# Proteins co-purifying with GFP-tagged Mta2 from Mbd3-deleted mouse embryonic stem cells

NuRD is built from a deacetylase module (MTA, HDAC1/2, RBBP4/7) and a remodelling module (CHD4, GATAD2A/B) bridged by Mbd3, so deleting Mbd3 is expected to separate the two. Endogenously GFP-tagged Mta2 was pulled down with GFP-binding beads from nuclear extracts of mouse embryonic stem cells after Mbd3 deletion. The background control was a pull-down from untagged wild-type cells.

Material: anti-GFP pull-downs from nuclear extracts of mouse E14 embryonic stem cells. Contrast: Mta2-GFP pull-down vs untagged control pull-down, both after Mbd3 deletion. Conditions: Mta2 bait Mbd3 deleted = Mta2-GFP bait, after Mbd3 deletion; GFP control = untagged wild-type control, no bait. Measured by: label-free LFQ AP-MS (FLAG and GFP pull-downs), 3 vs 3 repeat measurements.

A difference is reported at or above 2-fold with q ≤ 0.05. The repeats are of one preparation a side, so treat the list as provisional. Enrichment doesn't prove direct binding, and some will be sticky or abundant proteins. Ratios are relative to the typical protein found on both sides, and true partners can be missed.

Of 827 proteins compared, 99 were enriched.

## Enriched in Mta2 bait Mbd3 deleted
{"gene_name": "Mbd2", "fold": "580×", "consistent_replicates": "3/3"}
{"gene_name": "Mta2", "fold": "310×", "consistent_replicates": "3/3"}
{"gene_name": "Mta3", "fold": "210×", "consistent_replicates": "3/3"}
{"gene_name": "Znf296", "fold": "200×", "consistent_replicates": "3/3"}
{"gene_name": "Mta1", "fold": "200×", "consistent_replicates": "3/3"}
{"gene_name": "Sall3", "fold": "110×", "consistent_replicates": "3/3"}
{"gene_name": "Znf219", "fold": "96×", "consistent_replicates": "3/3"}
{"gene_name": "Hdac1", "fold": "95×", "consistent_replicates": "3/3"}
{"gene_name": "Hdac2", "fold": "91×", "consistent_replicates": "3/3"}
{"gene_name": "Chd7", "fold": "86×", "consistent_replicates": "3/3"}
{"gene_name": "Rbbp4", "fold": "77×", "consistent_replicates": "3/3"}
{"gene_name": "Sall4", "fold": "66×", "consistent_replicates": "3/3"}
{"gene_name": "Gatad2a", "fold": "38×", "consistent_replicates": "3/3"}
{"gene_name": "Zfp512b", "fold": "36×", "consistent_replicates": "3/3"}
{"gene_name": "Rbbp7", "fold": "27×", "consistent_replicates": "3/3"}
{"gene_name": "Cdk2ap1", "fold": "24×", "consistent_replicates": "3/3"}
{"gene_name": "Gatad2b", "fold": "23×", "consistent_replicates": "3/3"}
{"gene_name": "Sall1", "fold": "22×", "consistent_replicates": "3/3"}
{"gene_name": "Kpna4", "fold": "14×", "consistent_replicates": "3/3"}
{"gene_name": "Parp1", "fold": "12×", "consistent_replicates": "3/3"}
{"gene_name": "Kpna3", "fold": "9.4×", "consistent_replicates": "3/3"}
{"gene_name": "Chd4", "fold": "5.9×", "consistent_replicates": "3/3"}
{"gene_name": "Kpna2", "fold": "4.5×", "consistent_replicates": "3/3"}
{"gene_name": "Usp36", "fold": "3.7×", "consistent_replicates": "3/3"}
{"gene_name": "Kpna1", "fold": "3.6×", "consistent_replicates": "3/3"}
{"gene_name": "Nol6", "fold": "3.6×", "consistent_replicates": "3/3"}
{"gene_name": "Nop53", "fold": "3.4×", "consistent_replicates": "3/3"}
{"gene_name": "Nacc1", "fold": "3.4×", "consistent_replicates": "3/3"}
{"gene_name": "Top2a", "fold": "3.2×", "consistent_replicates": "3/3"}
{"gene_name": "Kif2a", "fold": "3.1×", "consistent_replicates": "3/3"}
{"gene_name": "Tet1", "fold": "3×", "consistent_replicates": "3/3"}
{"gene_name": "Dhx33", "fold": "2.7×", "consistent_replicates": "3/3"}
{"gene_name": "Baz1a", "fold": "2.7×", "consistent_replicates": "3/3"}
{"gene_name": "Tasor", "fold": "2.6×", "consistent_replicates": "3/3"}
{"gene_name": "Gnl2", "fold": "2.5×", "consistent_replicates": "3/3"}
{"gene_name": "Aatf", "fold": "2.4×", "consistent_replicates": "3/3"}
{"gene_name": "Hic2", "fold": "2.3×", "consistent_replicates": "3/3"}
{"gene_name": "Baz2a", "fold": "2.3×", "consistent_replicates": "2/2"}
{"gene_name": "Rplp2", "fold": "2.3×", "consistent_replicates": "3/3"}
{"gene_name": "Cisd3", "fold": "2.2×", "consistent_replicates": "3/3"}
{"gene_name": "Pum3", "fold": "2.2×", "consistent_replicates": "3/3"}
{"gene_name": "Aurkc", "fold": "2.2×", "consistent_replicates": "3/3"}
{"gene_name": "Wdr36", "fold": "2.2×", "consistent_replicates": "3/3"}
{"gene_name": "Tra2a", "fold": "2.2×", "consistent_replicates": "3/3"}
{"gene_name": "Igf2bp1", "fold": "2.1×", "consistent_replicates": "3/3"}
{"gene_name": "Rps26", "fold": "2.1×", "consistent_replicates": "3/3"}
{"gene_name": "Zc3h13", "fold": "2.1×", "consistent_replicates": "3/3"}
{"gene_name": "L1td1", "fold": "2.1×", "consistent_replicates": "3/3"}
{"gene_name": "C1qbp", "fold": "2×", "consistent_replicates": "3/3"}

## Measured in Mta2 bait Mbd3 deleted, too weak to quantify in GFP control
{"gene": "Fbxo11", "replicates_detected": "3/3"}
{"gene": "Pwwp2a", "replicates_detected": "3/3"}
{"gene": "Zbtb2", "replicates_detected": "3/3"}
{"gene": "Ccdc71", "replicates_detected": "3/3"}
{"gene": "L3mbtl2", "replicates_detected": "3/3"}
{"gene": "Lig3", "replicates_detected": "3/3"}
{"gene": "Scml2", "replicates_detected": "3/3"}
{"gene": "Xrcc1", "replicates_detected": "3/3"}
{"gene": "Zfp57", "replicates_detected": "3/3"}
{"gene": "Parp2", "replicates_detected": "3/3"}
{"gene": "Znf513", "replicates_detected": "3/3"}
{"gene": "Bbx", "replicates_detected": "3/3"}
{"gene": "Bend3", "replicates_detected": "3/3"}
{"gene": "Rnf220", "replicates_detected": "3/3"}
{"gene": "Znf710", "replicates_detected": "3/3"}
{"gene": "Heatr1", "replicates_detected": "3/3"}
{"gene": "Zfp646", "replicates_detected": "3/3"}
{"gene": "Arid5b", "replicates_detected": "3/3"}
{"gene": "Zmym2", "replicates_detected": "3/3"}
{"gene": "Bms1", "replicates_detected": "3/3"}
{"gene": "Znf639", "replicates_detected": "3/3"}
{"gene": "Zbtb7b", "replicates_detected": "3/3"}
{"gene": "Rbm5", "replicates_detected": "3/3"}
{"gene": "Sdad1", "replicates_detected": "3/3"}
{"gene": "Xrcc6", "replicates_detected": "3/3"}
{"gene": "Nol11", "replicates_detected": "3/3"}
{"gene": "Imp4", "replicates_detected": "3/3"}
{"gene": "Ddx56", "replicates_detected": "3/3"}
{"gene": "Tead1", "replicates_detected": "3/3"}
{"gene": "Ccdc86", "replicates_detected": "3/3"}
{"gene": "Utp11", "replicates_detected": "3/3"}
{"gene": "Znf24", "replicates_detected": "3/3"}
{"gene": "Zfp936", "replicates_detected": "3/3"}
{"gene": "Blm", "replicates_detected": "3/3"}
{"gene": "Arl6ip4", "replicates_detected": "3/3"}
{"gene": "Pnkp", "replicates_detected": "3/3"}
{"gene": "Sall2", "replicates_detected": "3/3"}
{"gene": "Zfp105", "replicates_detected": "3/3"}
{"gene": "Nol10", "replicates_detected": "3/3"}
{"gene": "Msantd3", "replicates_detected": "3/3"}
{"gene": "Srek1", "replicates_detected": "3/3"}
{"gene": "Baz2b", "replicates_detected": "3/3"}
{"gene": "Hmga2", "replicates_detected": "3/3"}
{"gene": "Rrp8", "replicates_detected": "3/3"}
{"gene": "Lin28a", "replicates_detected": "3/3"}
{"gene": "Znf592", "replicates_detected": "3/3"}
{"gene": "Pdk1", "replicates_detected": "3/3"}
{"gene": "Srpk1", "replicates_detected": "3/3"}
{"gene": "Xrcc5", "replicates_detected": "3/3"}
{"gene": "Smarca1", "replicates_detected": "3/3"}

The deacetylase module (Hdac1/2, Rbbp4/7 and all three MTA proteins) remains strongly enriched, whereas the remodeller Chd4 is only modestly enriched. Mbd2 and several zinc finger proteins (Znf296, Znf219, Zfp512b) stay associated with Mta2 without Mbd3. A group of DNA repair proteins (Parp1, Parp2, Xrcc1, Lig3) also co-purifies. The three replicates are repeated pull-downs from a single nuclear extract preparation, so they reflect technical rather than biological variation.